Pkp1 Plakophilin-1, Mus musculus

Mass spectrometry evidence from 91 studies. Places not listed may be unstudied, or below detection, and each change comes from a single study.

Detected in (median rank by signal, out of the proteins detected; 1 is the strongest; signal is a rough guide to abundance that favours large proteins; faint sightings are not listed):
- paw skin — no. 53 of 6900 (2 studies, 51 to 55)
- forepaw — no. 140 of 3500 (1 study)
- skin — no. 150 of 2600 (4 studies, 38 to 350)
- back skin — no. 190 of 3600 (1 study)
- cortical thymic epithelial cells — no. 220 of 2900 (1 study)
- saliva — no. 260 of 2700 (1 study)
- cornea (Mus musculus with Homo sapiens) — no. 160 of 830 (1 study)
- skeletal muscle endothelial cells — no. 180 of 810 (1 study)
- tear fluid — no. 240 of 1300 (2 studies, 180 to 320)
- cornea — no. 210 of 1000 (2 studies, 130 to 300)
- heart endothelial cells — no. 230 of 820 (1 study)
- rod photoreceptors — no. 280 of 1100 (1 study)
- ear dermis — no. 450 of 2000 (1 study)
- glomerulus — no. 710 of 4300 (2 studies, 450 to 960)
- back skin dermis — no. 520 of 1900 (1 study)
- intestinal crypts — no. 950 of 3800 (2 studies, 570 to 1300)
- cone photoreceptors — no. 530 of 1100 (1 study)
- cerebrospinal fluid — no. 700 of 1800 (1 study)
- stomach — no. 1500 of 7700 (3 studies, 1400 to 3300)
- lung endothelial cells — no. 540 of 900 (1 study)
- naive CD4+ T cells — no. 1200 of 3800 (3 studies, 980 to 2500)
- skeletal muscle fibers — no. 950 of 1800 (1 study)
- colon epithelium (Mus musculus with Citrobacter rodentium) — no. 1800 of 6300 (1 study)
- colon epithelial cells — no. 1900 of 6800 (3 studies, 1400 to 2100)
- tail tendon — no. 1100 of 2300 (1 study)
- morula — no. 1600 of 4300 (2 studies, 480 to 2700)
- cecal submucosal edema — no. 1100 of 2100 (1 study)
- T cells — no. 1600 of 4000 (1 study)
- late 1-cell embryo — no. 1900 of 5200 (2 studies, 650 to 3200)
- submandibular gland — no. 1700 of 3900 (1 study)
- thoracic aorta — no. 2700 of 7900 (1 study)
- distal colon — no. 2500 of 6000 (1 study)
- colon (Mus musculus with Citrobacter rodentium) — no. 2300 of 4700 (1 study)
- ileum — no. 2600 of 6100 (1 study)
- soleus muscle — no. 2300 of 4800 (1 study)
- blood basophils — no. 2100 of 3700 (1 study)
- B cells — no. 2400 of 4700 (2 studies, 1400 to 3400)
- oocytes — no. 2100 of 3600 (3 studies, 1300 to 2400)
- pancreatic epithelial cells — no. 2700 of 5400 (1 study)
- CD4+ T cells — no. 3100 of 7100 (3 studies, 600 to 4500)
- thymus — no. 3300 of 7900 (2 studies, 2700 to 3900)
- proximal colon — no. 2900 of 5900 (1 study)
- sublingual gland — no. 2400 of 3900 (1 study)
- primary neurons — no. 3700 of 9200 (1 study)
- small cell lung cancer cells — no. 3000 of 5700 (1 study)
- nucleus pulposus — no. 2600 of 4300 (1 study)
- intestinal epithelial cells — no. 3500 of 7300 (1 study)
- MII oocytes — no. 3000 of 5200 (2 studies, 3000 to 3100)
- hematopoietic stem cells — no. 3000 of 4900 (2 studies, 210 to 5800)
- bloodstream-form parasites (Trypanosoma brucei brucei with Mus musculus) — no. 3200 of 5300 (1 study)
- small intestine epithelium — no. 3200 of 4900 (1 study)
- microglia — no. 4200 of 7400 (3 studies, 2100 to 4400)
- liver — no. 4200 of 6900 (2 studies, 3600 to 4800)
- astrocytes — no. 4000 of 6100 (1 study)
- IMG microglial cells — no. 4700 of 8300 (1 study)
- C2C12 cells — no. 4700 of 7200 (1 study)
- intestine — no. 4900 of 7800 (2 studies, 4700 to 5200)
- NIH-3T3 cells — no. 4700 of 6800 (1 study)
- colon — no. 5500 of 8800 (3 studies, 1700 to 6200)
- CD8+ T cells — no. 5200 of 7700 (1 study)

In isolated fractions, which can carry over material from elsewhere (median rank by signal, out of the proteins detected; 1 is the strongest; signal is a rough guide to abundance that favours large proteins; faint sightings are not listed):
- TKE2 cells, extracellular vesicles — no. 64 of 1200 (1 study)
- striatum synaptosomes, synaptosomes — no. 380 of 2500 (1 study)
- C2C12 cells, nucleus — no. 780 of 5800 (1 study)
- hepatic stellate cells, cytosol — no. 810 of 3100 (1 study)

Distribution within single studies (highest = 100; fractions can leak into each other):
- stomach 100, large intestine 8
- paw skin 100, sciatic nerve 1

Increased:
- decellularized extracellular matrix of colon from mice; DSS colitis day 80 vs healthy: 2.5-fold (n=5)
- duodenum of adult MCPT5Cre x ST2f/f mast cell ST2 conditional knockout mice; Hpb infection (day 14) vs naive, in mast cell ST2 cKO mice: 2-fold (n=4)

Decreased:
- B cells purified from lymph nodes of adult C57BL/6 mice; anti-CD40 (40 h) vs naive: 6.7-fold (n=3)
- B cells purified from lymph nodes of adult C57BL/6 mice; anti-IgM (40 h) vs naive: quantified only in naive (n=3)
- B cells purified from lymph nodes of adult C57BL/6 mice; anti-IgM + anti-CD40 (40 h) vs naive: 15-fold (n=3)
- B cells purified from lymph nodes of adult C57BL/6 mice; anti-IgM + anti-CD40 + IL-4 (40 h) vs naive: 13-fold (n=3)
- EpCAM+ colonic epithelial cells sorted from distal colon of C57BL/6 mice; C. rodentium-attached vs non-attached cells, wild-type infection at 6 dpi: 1.4-fold (n=3)
- mouse embryonic fibroblasts and early iPSC colonies during reprogramming with Yamanaka factors; CYLD-deficient vs wild-type, day 4 of reprogramming: 2-fold (n=3)
- mouse embryonic fibroblasts with wild-type eIF2α (S/S); 200 nM halofuginone (5 h) vs untreated, in eIF2α S/S cells: 1.9-fold (n=2)
- mouse embryonic fibroblasts with non-phosphorylatable eIF2α (S51A, A/A); 200 nM halofuginone (5 h) vs untreated, in eIF2α A/A cells: 2.2-fold (n=2)
- mini-gut organoids grown from mouse Lgr5+ intestinal stem cells in Matrigel; differentiated enterocyte-like state (Wnt inhibition with IWP-2) vs crypt-like state (Wnt stimulation with CHIR99021): 3.7-fold (n=3)
- mini-gut organoids grown in Matrigel from mouse Lgr5+ intestinal stem cells; differentiated (Wnt inhibition, IWP-2) vs crypt-like (Wnt stimulation, CHIR99021): 4-fold (n=3)
- livers of adult female mice after 24 h fasting; hepatocyte Tsc1 knockout vs wild type: 1.3-fold (n=4)
- livers of adult female mice after 24 h fasting; hepatocyte Tsc1 knockout with RagA GTP vs wild type: 1.5-fold (n=4)
- matrix vesicles isolated from extracellular matrix of MC3T3-E1 mouse osteoblast cultures; day 21 vs day 7 of osteogenic differentiation: 1.7-fold (n=3)
- tears of adult female mice; corneal abrasion (18 h) vs basal, in Pax6+/+ mice: 1.8-fold (n=5)
- testes of adult mice; Mov10l1 conditional knockout vs littermate control: 2.1-fold (n=5)

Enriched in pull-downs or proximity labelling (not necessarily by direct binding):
- BiCAP GFP-trap pull-downs of FAM134B1-Venus fragment complexes from C2C12 myotubes; doxycycline-induced V2 complementation vs no doxycycline: 2.7-fold (n=4)
- streptavidin pull-downs of biotinylated proteins from mouse cortical neurons; PSD95 turboID vs cytosolic turboID: 2.2-fold (n=2)
- streptavidin pull-downs of BirA*-fusion proximity labeling in mouse embryonic fibroblasts (MEFs); BirA*-Roquin-1 pull-down vs BirA* alone: 5.2-fold (n=4)
- streptavidin pull-downs from mouse N2a cells stably expressing myc-APEX2-CCNF; APEX2-CCNF biotinylation with biotin-phenol vs without biotin-phenol: quantified only in with biotin-phenol (n=3)

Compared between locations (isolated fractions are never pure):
- Mus musculus; cTECs vs mTECs: 1.3-fold higher (n=3)

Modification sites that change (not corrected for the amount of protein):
- S4 phosphorylation (P97350): ULK1/ULK2 double knockout mouse embryonic fibroblasts; HBSS starvation (1 h) vs fed DMEM, in ULK1-re-expressing cells: 3.1-fold lower (n=5)
- S4 phosphorylation (P97350): ULK1/ULK2 double knockout mouse embryonic fibroblasts; human ULK1 re-expression vs vector control, both starved in HBSS: 1.9-fold higher (n=5)
- Y188 phosphotyrosine (P97350): mouse NMuMG mammary epithelial cells stably expressing the indicated construct; Fgfr2 lacking exon 18 vs full-length Fgfr2: 2.6-fold lower (n=3)